## Caenorhabditis elegans stdh-1, Putative steroid dehydrogenase 1

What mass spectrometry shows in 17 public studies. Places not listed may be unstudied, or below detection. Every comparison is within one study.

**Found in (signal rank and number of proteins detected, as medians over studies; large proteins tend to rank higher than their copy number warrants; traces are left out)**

L4 larva; no. 950 of 6000 (1 study)
dauer larva; no. 990 of 3100 (1 study)
whole organism; no. 2000 of 5100 (3 studies, 1800 to 2900)
whole body; no. 2200 of 5100 (3 studies, 1700 to 3100)
larva; no. 2200 of 3300 (1 study)
whole animal; no. 3000 of 5500 (2 studies, 2900 to 3000)
young adult; no. 3000 of 4900 (1 study)

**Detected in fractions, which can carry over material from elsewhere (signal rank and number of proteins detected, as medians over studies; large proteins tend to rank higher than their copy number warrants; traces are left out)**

L4 larva, mitochondria; no. 1200 of 5900 (1 study)

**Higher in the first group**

single whole adult Caenorhabditis elegans worms | adult day 10 vs adult day 1 | 1.8× (n=10)
single whole adult Caenorhabditis elegans worms | adult day 5 vs adult day 1 | 2.8× (n=11)
insoluble protein aggregates from Caenorhabditis elegans | day 6 vs day 0, wild type | 1.6× (n=3)
whole adult C. elegans worms | day 15 vs day 1 of adulthood, wild type | 1.8× (n=4)

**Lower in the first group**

single whole adult Caenorhabditis elegans worms | adult day 10 vs adult day 5 | 1.6× (n=10)
whole daf-2(e1370) mutant Caenorhabditis elegans larvae | L3 larvae (exiting dauer) vs dauer larvae | 8.6× (n=3)
soluble fraction of lysate from non-synchronized hsp-17 deletion Caenorhabditis elegans heated at 37 °C | added Sip1 vs no added chaperone | 1.6× (n=4)
insoluble fraction of lysate from non-synchronized hsp-17 deletion Caenorhabditis elegans heated at 37 °C | added Hsp16.2 vs no added chaperone | 2.1× (n=4)
insoluble fraction of lysate from non-synchronized hsp-17 deletion Caenorhabditis elegans heated at 37 °C | added Sip1 vs no added chaperone | 1.5× (n=4)
whole 4-day-old adult Caenorhabditis elegans EG1285 unc-47p::GFP GABAergic reporter worms | 200 µg/mL silica nanoparticles vs water mock control | 1.6× (n=6)

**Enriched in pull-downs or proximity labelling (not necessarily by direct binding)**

streptavidin pull-downs of biotinylated proteins from whole L4/young adult Caenorhabditis elegans MP3 strain | SUTU-7::TurboID pull-down in maco-1 mutant vs SEC-61.B TurboID control | 2.4× (n=3)

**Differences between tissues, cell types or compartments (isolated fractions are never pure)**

Caenorhabditis elegans | gonad vs intestine, tissue pooled from five worms | quantified only in intestine, 5 worms (n=4)